## Polar metabolites in cultured mouse fetal liver erythroid progenitor cells

Lineage-depleted erythroid progenitor cells were isolated from embryonic day 14.5 mouse fetal liver and grown for 48 hours in serum-free expansion medium with vehicle only. Cell pellets were extracted in 80% methanol and polar metabolites were measured by targeted HILIC LC-MS against a library of standards. These untreated cultures serve as the baseline for studying how blocking folate one-carbon metabolism affects erythroid cells.

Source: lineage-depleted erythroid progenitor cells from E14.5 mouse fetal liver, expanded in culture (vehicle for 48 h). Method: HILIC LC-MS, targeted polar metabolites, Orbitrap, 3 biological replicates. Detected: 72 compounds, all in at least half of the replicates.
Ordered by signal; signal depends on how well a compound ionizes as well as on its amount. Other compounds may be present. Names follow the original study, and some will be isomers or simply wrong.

1. Glutamine
2. Glutathione
3. Proline
4. Phosphocholine
5. Glycerophosphocholine
6. 2-Hydroxyglutaric acid
7. Arginine
8. Citric acid
9. Isoleucine
10. Leucine
11. Tyrosine
12. Threonine
13. Histidine
14. Glutamic acid
15. Glyceric acid
16. Malic acid
17. Pantothenic acid
18. Nicotinamide
19. Asparagine
20. Valine
21. Methionine
22. Lysine
23. Aspartic acid
24. ATP
25. Betaine
26. Phenylalanine
27. Tryptophan
28. 2-Oxobutyric acid
29. NAD+
30. Glycine
31. Methionine sulfoxide
32. Succinic acid
33. Glutathione disulfide
34. Alanine
35. Serine
36. Creatine
37. UTP
38. UDP-N-acetylglucosamine
39. Taurine
40. beta-Alanine
41. Carnitine
42. Cystine
43. Glucose
44. Hypoxanthine
45. CTP
46. Ornithine
47. Fructose 6-phosphate or Glucose 1-phosphate
48. 3-Methyl-2-oxopentanoic acid
49. GTP
50. Fructose 1,6-bisphosphate
51. Guanidoacetic acid
52. 3-Phosphoglyceric acid
53. 5'-Methylthioadenosine
54. Hydroxyproline or 5-Aminolevulinic acid
55. Citrulline
56. Glucose 6-phosphate
57. Creatinine
58. Argininosuccinic acid
59. Phosphoenolpyruvic acid
60. UDP
61. Acetyl-CoA
62. S-Adenosylhomocysteine
63. Sedoheptulose 7-phosphate
64. Dihydroxyacetone phosphate
65. Folic acid
66. Hypotaurine
67. AMP
68. IMP
69. Orotic acid
70. 6-Phosphogluconic acid
71. Phosphocreatine
72. GMP

Glutamine, glutathione, proline and the choline metabolites phosphocholine and glycerophosphocholine give the largest signals. Peak areas depend on how well each compound ionizes, so the ordering across compounds is only a rough guide to their relative amounts.